Title: Escherichia coli phoH (Protein PhoH)

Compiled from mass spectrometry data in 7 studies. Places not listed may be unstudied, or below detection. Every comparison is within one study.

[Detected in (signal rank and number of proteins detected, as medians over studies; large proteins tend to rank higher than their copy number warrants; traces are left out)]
adhered cells; rank 650 of 1000 (1 study)
biofilm; rank 1400 of 2500 (1 study)

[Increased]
aerobic vs anaerobic growth, wild type — uropathogenic Escherichia coli CFT073 cells grown in MOPS glucose minimal medium — 3× (n=3)
nitroxoline-resistant mutant M7 vs wild type — Escherichia coli ATCC 25922 grown to early stationary phase in Mueller-Hinton broth — 4.1× (n=4)
tolC ybjP double deletion vs wild type, exponential phase — Escherichia coli BW25113 cells grown in Mueller Hinton broth, exponential phase — quantified only in ΔtolC ΔybjP exponential (n=3)

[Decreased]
TMN vs water control — biofilms of Escherichia coli strain Ec223 — 2.7× (n=4)
TMN vs water control — biofilms of Escherichia coli variant TMN_2 derived from strain Ec723 — 3.3× (n=4)
stationary phase (22 h) vs exponential phase (3 h) — Escherichia coli BLR(DE3) cells grown in Luria Bertani broth — 2.2× (n=5)

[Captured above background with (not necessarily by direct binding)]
Resc4 pull-down vs column without bait — soluble lysate of Escherichia coli on Ni-NTA columns — quantified only in Resc4 bait (n=2)